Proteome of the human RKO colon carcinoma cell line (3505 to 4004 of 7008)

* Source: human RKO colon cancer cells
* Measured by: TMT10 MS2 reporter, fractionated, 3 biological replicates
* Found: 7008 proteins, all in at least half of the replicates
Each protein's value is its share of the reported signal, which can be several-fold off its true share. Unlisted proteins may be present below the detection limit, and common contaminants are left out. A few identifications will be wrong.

RAB11FIP5: 72 ppm; TAMM41: 72 ppm; STEEP1: 72 ppm; RBMX2: 72 ppm; CHKA: 72 ppm; B2M: 72 ppm; PIK3C3: 72 ppm; PSMB4: 72 ppm; PRKRIP1: 72 ppm; SETD7: 71 ppm; TTC5: 71 ppm; SHCBP1: 71 ppm; PRR14L: 71 ppm; THUMPD2: 71 ppm; LMAN1: 71 ppm; RUFY2: 71 ppm.
GCOM1: 71 ppm; SLBP: 71 ppm; LLGL2: 71 ppm; DNAJC21: 71 ppm; ERICH5: 71 ppm; STX3: 71 ppm; DPH7: 71 ppm; NEK4: 71 ppm; CHCHD6: 71 ppm; TRIO: 71 ppm; DHX40: 71 ppm; RPE/RPEL1: 71 ppm; CTU1: 71 ppm; NUMB: 71 ppm; SH3BGRL3: 71 ppm; STAU2: 71 ppm.
AKT2: 71 ppm; RTN3: 71 ppm; CDCA7L: 71 ppm; WASL: 71 ppm; KYAT3: 71 ppm; ARHGEF11: 71 ppm; BIN1: 71 ppm; MTFR1: 71 ppm; MYD88: 71 ppm; CHD2: 71 ppm; APLP2: 71 ppm; GLRX: 70 ppm; HSDL1: 70 ppm; PIK3CB: 70 ppm; GPALPP1: 70 ppm; NPC2: 70 ppm.
ATP11C: 70 ppm; CEP41: 70 ppm; CEP250: 70 ppm; ERVK3-1: 70 ppm; TMX2: 70 ppm; FBXO3: 70 ppm; PPP1R11: 70 ppm; SLC35B2: 70 ppm; ECI1: 70 ppm; TRABD: 70 ppm; BMI1: 70 ppm; RRP8: 70 ppm; ZNF845/ZNF701: 70 ppm; TIPIN: 70 ppm; GNPDA2: 70 ppm; ITPRID2: 70 ppm.
MRPS23: 70 ppm; TRMT61B: 70 ppm; GLYR1: 70 ppm; METTL16: 70 ppm; WASHC2A: 70 ppm; TAOK2: 70 ppm; HINT1: 70 ppm; RNF181: 70 ppm; PEX19: 70 ppm; GUK1: 70 ppm; ASXL1: 70 ppm; PGRMC1: 70 ppm; MRPL13: 70 ppm; DNPH1: 70 ppm; FIS1: 69 ppm; GRPEL2: 69 ppm.
KMT2A: 69 ppm; MIGA2: 69 ppm; ASCC1: 69 ppm; USP4: 69 ppm; SMARCAD1: 69 ppm; MRPL21: 69 ppm; RAPGEF1: 69 ppm; CLSPN: 69 ppm; PSMD10: 69 ppm; MIDEAS: 69 ppm; NUP35: 69 ppm; BPNT2: 69 ppm; GNB1: 69 ppm; SLC19A1: 69 ppm; PVR: 69 ppm; ACOT1/ACOT2: 69 ppm.
CLPP: 69 ppm; PAFAH1B3: 69 ppm; JAK1: 69 ppm; VRK2: 69 ppm; AXL: 69 ppm; MAPK13: 69 ppm; BCL2L13: 69 ppm; ARMC1: 69 ppm; EAF1: 69 ppm; STAT5A: 69 ppm; ZBTB21: 69 ppm; HPS6: 69 ppm; PRMT3: 69 ppm; BRCA1: 69 ppm; PHF10: 68 ppm; ZNF830: 68 ppm.
VMA12: 68 ppm; TGFBRAP1: 68 ppm; AKT1: 68 ppm; ACAA1: 68 ppm; GAR1: 68 ppm; ILRUN: 68 ppm; POLR3G: 68 ppm; USP28: 68 ppm; SCAMP4: 68 ppm; TAF2: 68 ppm; ABI1: 68 ppm; KIF13A: 68 ppm; RAB18: 68 ppm; KIF13B: 68 ppm; COPS6: 68 ppm; SPCS3: 68 ppm.
GTF2H4: 68 ppm; FOXJ3: 68 ppm; PCYT2: 68 ppm; PHACTR4: 68 ppm; UBE2L3/UBE2L5: 68 ppm; FAM83G: 68 ppm; ARHGAP45: 68 ppm; DR1: 68 ppm; GAA: 68 ppm; LEO1: 68 ppm; GNPNAT1: 68 ppm; RPS27L: 68 ppm; LPCAT1: 68 ppm; TLE1: 68 ppm; RBIS: 68 ppm; BRPF3: 68 ppm.
WDR77: 68 ppm; ZMYND11: 68 ppm; STX1A: 67 ppm; CDK5RAP1: 67 ppm; MRPL28: 67 ppm; STBD1: 67 ppm; QTRT1: 67 ppm; USP19: 67 ppm; KCTD5: 67 ppm; LENG1: 67 ppm; VEZT: 67 ppm; SBF1: 67 ppm; MMGT1: 67 ppm; GNS: 67 ppm; AGPAT2: 67 ppm; CACUL1: 67 ppm.
SP1: 67 ppm; STMN3: 67 ppm; EIF3K: 67 ppm; MRPL41: 67 ppm; CCDC186: 67 ppm; CBX8: 67 ppm; MRPL44: 67 ppm; ACAD8: 67 ppm; SAP130: 67 ppm; ARMC9: 67 ppm; SDHAF3: 67 ppm; COMMD9: 67 ppm; KIF16B: 67 ppm; ARK2N: 67 ppm; WASH2P/WASH3P/WASH6P/…: 67 ppm; STK3: 67 ppm.
KNSTRN: 67 ppm; SMG8: 67 ppm; BRWD1: 66 ppm; COA3: 66 ppm; PPP3R1: 66 ppm; ZNF592: 66 ppm; UQCRH: 66 ppm; ZNF451: 66 ppm; CPSF4: 66 ppm; GLA: 66 ppm; NUDCD2: 66 ppm; NDUFB6: 66 ppm; STIM1: 66 ppm; ALDH6A1: 66 ppm; CORO2B: 66 ppm; UBE2C: 66 ppm.
TWNK: 66 ppm; HAUS7: 66 ppm; RPTOR: 66 ppm; WDR62: 66 ppm; MRPL53: 66 ppm; DNAJC17: 66 ppm; HID1: 66 ppm; TBC1D2B: 66 ppm; SGPP1: 66 ppm; CSPP1: 66 ppm; ZNF330: 66 ppm; TMA7: 66 ppm; RAB23: 66 ppm; THOC7: 66 ppm; SNAPIN: 66 ppm; RHPN2/RHPN2P1: 66 ppm.
PLK1: 66 ppm; QTRT2: 66 ppm; UBE2V2: 66 ppm; NEDD4: 66 ppm; PREB: 66 ppm; NGDN: 66 ppm; KBTBD8: 66 ppm; CKB: 66 ppm; NIPSNAP1: 66 ppm; SCAMP1: 66 ppm; MAVS: 65 ppm; NCOR2: 65 ppm; RNF31: 65 ppm; PARP2: 65 ppm; PPIL1: 65 ppm; RBSN: 65 ppm.
HLA-E: 65 ppm; HSPG2: 65 ppm; DNAJB4: 65 ppm; CLPTM1: 65 ppm; ERCC5: 65 ppm; TTK: 65 ppm; MAST4: 65 ppm; SMAD2: 65 ppm; ATP5MG: 65 ppm; HINT3: 65 ppm; CTDSPL2: 65 ppm; TRA2A: 65 ppm; MRPL38: 65 ppm; ZFP91: 65 ppm; ITPK1: 65 ppm; COPZ1: 65 ppm.
PLAU: 65 ppm; MRPL15: 65 ppm; ZBTB11: 65 ppm; PTDSS1: 65 ppm; KCTD9: 65 ppm; LIN7C: 65 ppm; NCK1: 65 ppm; DNAJC12: 65 ppm; OCIAD1: 65 ppm; M0QYT0 (RRM domain-containing protein): 65 ppm; CDAN1: 65 ppm; RRAGA/RRAGB: 65 ppm; HEATR3: 65 ppm; MTMR6: 64 ppm; CCS: 64 ppm; IAH1: 64 ppm.
GTPBP6: 64 ppm; IGSF8: 64 ppm; LRCH3: 64 ppm; TTC19: 64 ppm; RPUSD2: 64 ppm; METTL9: 64 ppm; DENR: 64 ppm; COMMD5: 64 ppm; PDLIM2: 64 ppm; DNAAF5: 64 ppm; CDCA3: 64 ppm; GLO1: 64 ppm; ZNF384: 64 ppm; SNAPC4: 64 ppm; RBX1: 64 ppm; SMAD4: 64 ppm.
SIKE1: 64 ppm; WDR76: 64 ppm; MLLT1: 64 ppm; AGTPBP1: 64 ppm; MVD: 63 ppm; ATG14: 63 ppm; MGST1: 63 ppm; PFKL: 63 ppm; TSEN34: 63 ppm; WEE1: 63 ppm; SF3A2: 63 ppm; SEC11A: 63 ppm; NFX1: 63 ppm; DSCC1: 63 ppm; PIH1D1: 63 ppm; AP1M1: 63 ppm.
SCPEP1: 63 ppm; LCLAT1: 63 ppm; NSMCE4A: 63 ppm; COQ8B: 63 ppm; CCDC127: 63 ppm; CXXC1: 63 ppm; MAK16: 63 ppm; PURB: 63 ppm; PDCL: 63 ppm; NT5DC2: 63 ppm; BLVRB: 63 ppm; TRPC4AP: 63 ppm; PHYH: 63 ppm; MTX1: 63 ppm; MAP2K7: 63 ppm; INTS14: 63 ppm.
CDCA8: 63 ppm; MCTS1/MCTS2: 63 ppm; STAT2: 63 ppm; RP2: 63 ppm; ILVBL: 63 ppm; PPP1CC: 63 ppm; MMP14: 63 ppm; NUCKS1: 62 ppm; DBI: 62 ppm; MAFG: 62 ppm; KAT7: 62 ppm; PAN3: 62 ppm; ACTR5: 62 ppm; MMACHC: 62 ppm; ANAPC4: 62 ppm; UBQLN4: 62 ppm.
ACADS: 62 ppm; FBXO11: 62 ppm; NUDT1: 62 ppm; DNAJC1: 62 ppm; MOB2: 62 ppm; COG8: 62 ppm; CTSC: 62 ppm; MRPS7: 62 ppm; AP2S1: 62 ppm; TSR3: 62 ppm; MRPS6: 62 ppm; TMEM11: 62 ppm; TM9SF4: 62 ppm; SCCPDH: 62 ppm; DNMT3A: 62 ppm; GATC: 62 ppm.
MSI2: 62 ppm; ATRN: 62 ppm; CCDC90B: 62 ppm; SNRPD3: 62 ppm; ADPGK: 62 ppm; SSR1: 62 ppm; SVIL: 62 ppm; MOCS2: 62 ppm; MAPK9: 62 ppm; IDH3G: 62 ppm; DRG2: 61 ppm; CNOT11: 61 ppm; FAHD2A/FAHD2B: 61 ppm; ZZZ3: 61 ppm; GGNBP2: 61 ppm; FN3K: 61 ppm.
FKBP2: 61 ppm; FAS: 61 ppm; NRBF2: 61 ppm; WDR91: 61 ppm; KIF18A: 61 ppm; KHNYN: 61 ppm; C2CD5: 61 ppm; NIN: 61 ppm; FBXO28: 61 ppm; RPL27A: 61 ppm; CCDC174: 61 ppm; C15orf40: 61 ppm; NUDT3: 61 ppm; RPUSD3: 61 ppm; SNAPC1: 61 ppm; DOCK6: 61 ppm.
ELF2: 61 ppm; ZBTB33: 61 ppm; NCOA4: 61 ppm; PGGT1B: 61 ppm; SLC25A1: 61 ppm; STK39: 61 ppm; CNNM3: 61 ppm; GMPPA: 61 ppm; RBBP9: 61 ppm; TAP2: 61 ppm; SSBP4: 61 ppm; SENP1: 61 ppm; EHBP1: 61 ppm; GLMN: 61 ppm; SARS2: 61 ppm; RAB5A: 61 ppm.
PURA: 60 ppm; COPS7B: 60 ppm; VAT1: 60 ppm; FHIP2A: 60 ppm; GALE: 60 ppm; INTS12: 60 ppm; MAGI1: 60 ppm; HEBP2: 60 ppm; C19orf47: 60 ppm; ANKRD13A: 60 ppm; SUMO2: 60 ppm; FAM210A: 60 ppm; ATG7: 60 ppm; PDCD7: 60 ppm; CBX4: 60 ppm; UFC1: 60 ppm.
RAB3IP: 60 ppm; TUBG1/TUBG2: 60 ppm; CMC2: 60 ppm; HAUS8: 60 ppm; CDK7: 60 ppm; PUDP: 60 ppm; PHF2: 60 ppm; IFT74: 60 ppm; ING3: 59 ppm; GTPBP10: 59 ppm; PDCD2L: 59 ppm; HMGCR: 59 ppm; GPATCH1: 59 ppm; PDK3: 59 ppm; XPC: 59 ppm; RAB3D: 59 ppm.
ORC1: 59 ppm; GRAMD1A: 59 ppm; CD46: 59 ppm; ARHGEF16: 59 ppm; RAD1: 59 ppm; SEPTIN3: 59 ppm; MRPL58: 59 ppm; CYFIP2: 59 ppm; NEK9: 59 ppm; SNX29: 59 ppm; WDR73: 59 ppm; UBE2E3/UBE2E2: 59 ppm; PXDN: 59 ppm; R3HCC1: 59 ppm; RNASEL: 59 ppm; KIF18B: 59 ppm.
HIBCH: 59 ppm; GMEB2: 59 ppm; DPM3: 59 ppm; QDPR: 59 ppm; HAGH: 59 ppm; NLRX1: 59 ppm; SRA1: 59 ppm; CREBBP: 59 ppm; PPP1R12C: 59 ppm; DCTD: 58 ppm; DNAJC16: 58 ppm; MGME1: 58 ppm; SPC24: 58 ppm; RBMS2: 58 ppm; PHRF1: 58 ppm; PET100: 58 ppm.
TRAF3IP1: 58 ppm; RANBP10: 58 ppm; COL6A1: 58 ppm; NDUFAB1: 58 ppm; RPA3: 58 ppm; CLPTM1L: 58 ppm; GGA1: 58 ppm; PINX1: 58 ppm; ST7: 58 ppm; NADSYN1: 58 ppm; LRRC8A: 58 ppm; COPRS: 58 ppm; NHSL3: 58 ppm; GULP1: 58 ppm; THADA: 58 ppm; DAXX: 58 ppm.
BDH1: 58 ppm; AURKB: 58 ppm; NAGK: 58 ppm; DHCR24: 58 ppm; TIGAR: 58 ppm; LIN9: 58 ppm; SETD1A: 58 ppm; DHRS11: 58 ppm; UBN2: 58 ppm; KPNA4: 57 ppm; NTPCR: 57 ppm; INTS10: 57 ppm; NR2F6: 57 ppm; MXRA7: 57 ppm; BCKDHA: 57 ppm; COX5B: 57 ppm.
CUEDC2: 57 ppm; KCMF1: 57 ppm; DDX28: 57 ppm; CCNB2: 57 ppm; PRKAG1: 57 ppm; VPS26B: 57 ppm; TANGO6: 57 ppm; APC: 57 ppm; NSMCE2: 57 ppm; R3HCC1L: 57 ppm; JUP: 57 ppm; DNAAF10: 57 ppm; MTMR14: 57 ppm; MADD: 57 ppm; DHRS7B: 57 ppm; ELMOD2: 57 ppm.
UXT: 57 ppm; TFAP4: 57 ppm; PTMS: 57 ppm; SENP6: 57 ppm.